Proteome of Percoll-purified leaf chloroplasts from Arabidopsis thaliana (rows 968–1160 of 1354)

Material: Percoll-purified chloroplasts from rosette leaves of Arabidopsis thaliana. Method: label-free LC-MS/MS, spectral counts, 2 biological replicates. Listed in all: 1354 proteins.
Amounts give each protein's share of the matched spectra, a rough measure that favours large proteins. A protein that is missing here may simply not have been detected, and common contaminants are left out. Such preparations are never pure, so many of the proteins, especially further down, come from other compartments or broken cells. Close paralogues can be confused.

rank,gene,accession,description,abundance (ppm)
968,FTSHI5,F4J3N2,"Probable inactive ATP-dependent zinc metalloprotease FTSHI 5, chloroplastic",220
969,At1g43560,Q8L7S9,"Thioredoxin Y2, chloroplastic",220
970,PDIL1-1,Q9XI01,Protein disulfide isomerase-like 1-1,210
971,AXX17_At5g16450,A0A178UAA2,Protein kinase domain-containing protein,210
972,At3g25680,F4JA39,SLH domain protein,210
973,At3g02730,Q9XFH8,"Thioredoxin F1, chloroplastic",210
974,ANU7,F4JYQ8,Embryo defective 2737,210
975,RE,B9DFK5,"Protein RETICULATA, chloroplastic",210
976,At3g10840,A4IJ41,Alpha/beta-Hydrolases superfamily protein,210
977,rpl20,P56794,Large ribosomal subunit protein bL20c,210
978,PSBT,Q39195,"Photosystem II 5 kDa protein, chloroplastic",210
979,PLGG1,Q9FVQ4,"Plastidal glycolate/glycerate translocator 1, chloroplastic",210
980,IPP1,Q38929,"Isopentenyl-diphosphate Delta-isomerase I, chloroplastic",210
981,FTRC,Q9SJ89,"Ferredoxin-thioredoxin reductase catalytic chain, chloroplastic",210
982,NQR,Q9LK88,NADPH:quinone oxidoreductase,210
983,At5g22620,Q9FNJ9,Probable 2-carboxy-D-arabinitol-1-phosphatase,210
984,At5g65840,Q8L5Y8,Thioredoxin superfamily protein,210
985,PAI2,Q42527,"N-(5'-phosphoribosyl)anthranilate isomerase 2, chloroplastic",210
986,SKL2,O82290,"Probable inactive shikimate kinase like 2, chloroplastic",210
987,BCAT3,Q9M401,"Branched-chain-amino-acid aminotransferase 3, chloroplastic",210
988,PYRD,Q8GWP5,"Riboflavin biosynthesis protein PYRD, chloroplastic",210
989,RNC1,Q9SZV0,"Ribonuclease III domain-containing protein RNC1, chloroplastic",210
990,At3g46100,O82413,"Histidine--tRNA ligase, chloroplastic/mitochondrial",210
991,PDE338,Q9M9H4,"Protein PIGMENT DEFECTIVE 338, chloroplastic",210
992,PKP3,Q93Z53,"Plastidial pyruvate kinase 3, chloroplastic",210
993,CBSDUFCH1,Q9LK65,"Putative DUF21 domain-containing protein At3g13070, chloroplastic",210
994,CPN10-2,O80504,"10 kDa chaperonin 2, chloroplastic",210
995,AT9943_LOCUS19608,A0A7G2F8W7,(thale cress) hypothetical protein,210
996,IF3-4,Q94B52,"Translation initiation factor IF3-4, chloroplastic",210
997,QPT,Q9ZU32,"Nicotinate-nucleotide pyrophosphorylase [carboxylating], chloroplastic",210
998,At3g53560,A0A384KTJ9,Uncharacterized protein,210
999,INVE,Q9FK88,"Alkaline/neutral invertase E, chloroplastic",200
1000,APR2,P92981,"5'-adenylylsulfate reductase 2, chloroplastic",200
1001,CRR41,Q9C685,"Protein CHLORORESPIRATORY REDUCTION 41, chloroplastic",200
1002,LEC,Q9LJR2,Lectin-like protein LEC,200
1003,At1g41830,Q93YR0,Uncharacterized protein At1g41830,200
1004,At2g21870,Q9SJ12,"Probable ATP synthase 24 kDa subunit, mitochondrial",200
1005,RPS8A,Q93VG5,Small ribosomal subunit protein eS8z,200
1006,TIL,Q9FGT8,Temperature-induced lipocalin-1,200
1007,RABA1C,Q9FK68,Ras-related protein RABA1c,200
1008,RD29A,Q06738,Low-temperature-induced 78 kDa protein,200
1009,AXX17_At2g42460,A0A178VWG8,Replicase polyprotein 1ab protein,190
1010,RPS16A,Q9SK22,Small ribosomal subunit protein uS9z,190
1011,BGAL6,Q9FFN4,Beta-galactosidase 6,190
1012,At1g48610,Q94AD1,Putative DNA-binding protein At1g48610,190
1013,RPP0A,O04204,Large ribosomal subunit protein uL10z,190
1014,CITRX,Q9M7X9,"Thioredoxin-like protein CITRX, chloroplastic",190
1015,AT9943_LOCUS8918,A0A7G2ECF9,(thale cress) hypothetical protein,190
1016,At3g52300,Q9FT52,"ATP synthase subunit d, mitochondrial",190
1017,At2g42975,A0A178VND4,(thale cress) hypothetical protein,190
1018,At5g38660/MBB18_21,Q8GXZ8,Uncharacterized protein At5g38660/MBB18_21,190
1019,TAAC,Q9M024,"Thylakoid ADP,ATP carrier protein, chloroplastic",190
1020,C24_LOCUS17853,A0A5S9XSM0,C2 domain-containing protein,190
1021,PAP11,O81304,"Probable plastid-lipid-associated protein 11, chloroplastic",190
1022,CHC1,Q0WNJ6,Clathrin heavy chain 1,190
1023,At3g11560,Q8H0W4,AT3G11560 protein,190
1024,AT9943_LOCUS19414,A0A7G2F8K1,GPI inositol-deacylase,190
1025,At3g12345,A0A384KES6,(thale cress) hypothetical protein,190
1026,VDAC1,Q9SRH5,Mitochondrial outer membrane protein porin 1,190
1027,APX1,Q05431,"L-ascorbate peroxidase 1, cytosolic",190
1028,NEET,Q9FLI7,CDGSH iron-sulfur domain-containing protein NEET,190
1029,MJC20.6,Q9FHY7,At5g41960,190
1030,VDAC2,Q9FJX3,Mitochondrial outer membrane protein porin 2,190
1031,At4g30845,A8MR80,DNA-directed RNA polymerase subunit beta,190
1032,LPAT1,Q8GXU8,"1-acyl-sn-glycerol-3-phosphate acyltransferase LPAT1, chloroplastic",190
1033,At4g24090,Q84W50,Uncharacterized protein At4g24090,190
1034,RPS9B,Q9LXG1,Small ribosomal subunit protein uS4z,190
1035,At2g36145,Q67XT7,Uncharacterized protein At2g36145,190
1036,EIF4A1,P41376,Eukaryotic initiation factor 4A-1,190
1037,T23J7.130,Q9STT3,Aldose 1-epimerase,190
1038,At3g45050,B9DG54,AT3G45050 protein,190
1039,RPL9B,P49209,Large ribosomal subunit protein uL6z/uL6y,190
1040,At4g11175,O82499,"Translation initiation factor IF-1, chloroplastic",180
1041,rpl32,P61847,Large ribosomal subunit protein bL32c,180
1042,AXX17_At1g45600,A0A178WMH6,"Photosystem II 5 kDa protein, chloroplastic",180
1043,NDHV,A8MR59,DUF2996 family protein,180
1044,BLP1,Q8VZ68,Is a member of the PF,180
1045,ENO1,Q9C9C4,"Enolase 1, chloroplastic",180
1046,TKL-2,F4IW47,"Transketolase-2, chloroplastic",180
1047,At5g43745,Q940Y9,Putative ion channel POLLUX-like 2,180
1048,PSB28,Q8W0Y8,"Photosystem II reaction center PSB28 protein, chloroplastic",180
1049,RPH1,Q9ZU82,"Protein RESISTANCE TO PHYTOPHTHORA 1, chloroplastic",180
1050,VTE6,Q9SYM0,"Protein VTE6, chloroplastic",180
1051,At1g68590,Q9SX22,Small ribosomal subunit protein cS23z,180
1052,PPT1,Q8RXN3,"Phosphoenolpyruvate/phosphate translocator 1, chloroplastic",180
1053,NADP-ME2,Q9LYG3,NADP-dependent malic enzyme 2,180
1054,PSRP5,Q9LER7,Large ribosomal subunit protein cL37,180
1055,RAD52-2,Q9FIJ4,"DNA repair RAD52-like protein 2, chloroplastic",180
1056,At5g13450,Q96251,"ATP synthase subunit O, mitochondrial",180
1057,AIR12,Q94BT2,Auxin-induced in root cultures protein 12,180
1058,PAP10,Q8W4F1,"Probable plastid-lipid-associated protein 10, chloroplastic",180
1059,APK1,Q43295,"Adenylyl-sulfate kinase 1, chloroplastic",180
1060,RPL4D,P49691,Large ribosomal subunit protein uL4y,180
1061,TIC20-II,O82251,"Protein TIC 20-II, chloroplastic",180
1062,FKBP17-1,O81864,"Peptidyl-prolyl cis-trans isomerase FKBP17-1, chloroplastic",180
1063,TUBA2,B9DGT7,Tubulin alpha-2 chain,180
1064,AT9943_LOCUS12050,A0A7G2EPN7,(thale cress) hypothetical protein,180
1065,At3g09210,A0A654F6U1,(thale cress) hypothetical protein,180
1066,AXX17_At3g22590,A0A178VLY9,CREG-like beta-barrel domain-containing protein,180
1067,At1g53240,Q9ZP06,"Malate dehydrogenase 1, mitochondrial",180
1068,RBG8,Q03251,Glycine-rich RNA-binding protein 8,180
1069,KEA3,Q9M0Z3,"K(+) efflux antiporter 3, chloroplastic",180
1070,HISN2,O82768,"Histidine biosynthesis bifunctional protein hisIE, chloroplastic",180
1071,MGD1,O81770,"Monogalactosyldiacylglycerol synthase 1, chloroplastic",180
1072,AXX17_At2g03080,A0A178VV90,DUF2996 family protein,180
1073,MCD1,Q8GWA7,Protein MULTIPLE CHLOROPLAST DIVISION SITE 1,180
1074,GSTU20,Q8L7C9,Glutathione S-transferase U20,180
1075,PPD2,Q8VY52,"PsbP domain-containing protein 2, chloroplastic",180
1076,PAB,Q94JY0,"Protein IN CHLOROPLAST ATPASE BIOGENESIS, chloroplastic",180
1077,T3M22.5,Q9C535,Metallo-hydrolase/oxidoreductase superfamily protein,180
1078,PDH-E1 BETA,Q9C6Z3,"Pyruvate dehydrogenase E1 component subunit beta-2, chloroplastic",180
1079,ISPF,Q9CAK8,"2-C-methyl-D-erythritol 2,4-cyclodiphosphate synthase, chloroplastic",180
1080,RPL13AB,Q9LRX8,Large ribosomal subunit protein uL13y,180
1081,DJ1B,Q9MAH3,Protein DJ-1 homolog B,180
1082,RPL13B,P41127,Large ribosomal subunit protein eL13z,180
1083,CYP19-1,Q38900,Peptidyl-prolyl cis-trans isomerase CYP19-1,180
1084,AT9943_LOCUS17052,A0A7G2F3F2,(thale cress) hypothetical protein,180
1085,C24_LOCUS22309,A0A5S9Y4M2,HXXXD-type acyl-transferase family protein,180
1086,PYRR,Q9STY4,"Riboflavin biosynthesis protein PYRR, chloroplastic",170
1087,CHUP1,Q9LI74,"Protein CHUP1, chloroplastic",170
1088,AT9943_LOCUS18056,A0A7G2F4B9,(thale cress) hypothetical protein,170
1089,TOC33,O23680,"Translocase of chloroplast 33, chloroplastic",170
1090,GSH2,P46416,"Glutathione synthetase, chloroplastic",170
1091,FDC1,O23344,"Ferredoxin C 1, chloroplastic",170
1092,EMB2369,Q9XEA0,"Leucine--tRNA ligase, chloroplastic/mitochondrial",170
1093,LSF2,Q9SRK5,"Phosphoglucan phosphatase LSF2, chloroplastic",170
1094,MFL1,Q9FHX2,"Protein MITOFERRINLIKE 1, chloroplastic",170
1095,Z-ISO,Q9SAC0,"15-cis-zeta-carotene isomerase, chloroplastic",170
1096,ASB1,Q42565,"Anthranilate synthase beta subunit 1, chloroplastic",170
1097,T12C14_230,Q9LZN7,Uncharacterized protein T12C14_230,170
1098,AT9943_LOCUS5207,A0A7G2E850,(thale cress) hypothetical protein,170
1099,DAPB3,Q9FJ82,"Dihydrodipicolinate reductase-like protein CRR1, chloroplastic",170
1100,At1g07700,Q9C5C5,"Thioredoxin-like 4, chloroplastic",170
1101,At5g66470,Q8VZ74,"GTPase ERA-like, chloroplastic",170
1102,PAM68,O49668,"Protein PAM68, chloroplastic",170
1103,At1g55450,F4I0B5,S-adenosyl-L-methionine-dependent methyltransferases superfamily protein,170
1104,AXX17_At3g41580,A0A178V7P1,Serine aminopeptidase S33 domain-containing protein,170
1105,ABCB25,Q9LVM1,"ABC transporter B family member 25, mitochondrial",170
1106,GRXS12,Q8LBS4,"Monothiol glutaredoxin-S12, chloroplastic",170
1107,At3g20680,A0A384KMG1,(thale cress) hypothetical protein,170
1108,CLPC2,Q9SXJ7,"Chaperone protein ClpC2, chloroplastic",170
1109,EPSPS,Q9FVP6,3-phosphoshikimate 1-carboxyvinyltransferase,170
1110,At5g13720,Q8L645,Uncharacterized protein At5g13720,170
1111,At1g72640,Q6NMC1,At1g72640,170
1112,At1g77060,O49290,"Carboxyvinyl-carboxyphosphonate phosphorylmutase, chloroplastic",170
1113,At4g29590,A0A178UTX2,Methyltransferase type 11 domain-containing protein,170
1114,AT9943_LOCUS2029,A0A7G2DSK9,"phosphoglucomutase (alpha-D-glucose-1,6-bisphosphate-dependent)",170
1115,At2g30170,O64730,Probable protein phosphatase 2C 26,170
1116,SPS2,Q76FS5,"Solanesyl diphosphate synthase 2, chloroplastic",170
1117,OBGL,Q8L7L0,"GTP-binding protein OBGC, chloroplastic",170
1118,SKL1,Q9LW20,"Probable inactive shikimate kinase like 1, chloroplastic",170
1119,NUCL1,Q9FVQ1,Nucleolin 1,160
1120,At5g02560,Q9LZ46,Probable histone H2A.4,160
1121,At3g20820,Q9LT39,Leucine-rich repeat (LRR) family protein,160
1122,At5g13980,Q8LPJ3,Probable alpha-mannosidase At5g13980,160
1123,LPR2,Q949X9,Multicopper oxidase LPR2,160
1124,HSP90-1,P27323,Heat shock protein 90-1,160
1125,PLAT1,O65660,PLAT domain-containing protein 1,160
1126,At1g78850,Q9ZVA4,EP1-like glycoprotein 3,160
1127,SOUL-1,F4IRX7,SOUL heme-binding family protein,160
1128,GBPL3,F4KG14,Guanylate-binding family protein,160
1129,CAM1,P0DH95,Calmodulin-1,160
1130,RD21A,P43297,Cysteine proteinase RD21A,160
1131,GRP3S,Q9ZSJ6,Glycine-rich protein 3 short isoform,150
1132,CICDH,Q9SRZ6,Cytosolic isocitrate dehydrogenase [NADP],150
1133,SBT3.13,Q8GUK4,Subtilisin-like protease SBT3.13,150
1134,RPL23AA,Q8LD46,Large ribosomal subunit protein uL23z,150
1135,RPL14B,Q9T043,Large ribosomal subunit protein eL14y,150
1136,PTST,Q94AX2,"Protein PTST, chloroplastic",150
1137,GAPCP1,Q9SAJ6,"Glyceraldehyde-3-phosphate dehydrogenase GAPCP1, chloroplastic",150
1138,EXPA6,Q38865,Expansin-A6,150
1139,RPS17A,P49205,Small ribosomal subunit protein eS17z,150
1140,At2g30930,O80858,Expressed protein,150
1141,GRF1,P42643,14-3-3-like protein GF14 chi,150
1142,RABB1C,P92963,Ras-related protein RABB1c,150
1143,RABG3C,Q9LW76,Ras-related protein RABG3c,150
1144,CTIMC,P48491,"Triosephosphate isomerase, cytosolic",150
1145,RPSaA,Q08682,Small ribosomal subunit protein uS2z,150
1146,GSTF6,P42760,Glutathione S-transferase F6,150
1147,SSU3,Q9LYT7,3-isopropylmalate dehydratase small subunit 3,150
1148,AN1_LOCUS26615,A0A654GDW1,(thale cress) hypothetical protein,150
1149,RGP2,Q9LFW1,UDP-arabinopyranose mutase 2,150
1150,RPS5A,Q9ZUT9,Small ribosomal subunit protein uS7z,150
1151,At2g37240,Q9ZUU2,"Thioredoxin-like protein AAED1, chloroplastic",150
1152,ISA1,O04196,"Isoamylase 1, chloroplastic",150
1153,VHA-F,Q9ZQX4,V-type proton ATPase subunit F,150
1154,RPP2B,Q9SLF7,Large ribosomal subunit protein P2y,150
1155,TIC21,Q9SHU7,"Protein TIC 21, chloroplastic",150
1156,ASP3,P46644,"Aspartate aminotransferase 3, chloroplastic",150
1157,FSD3,Q9FMX0,"Superoxide dismutase [Fe] 3, chloroplastic",150
1158,CHLG,Q38833,"Chlorophyll synthase, chloroplastic",150
1159,HTR4,P59169,Histone H3.3,150
1160,NIT1,P32961,Nitrilase 1,150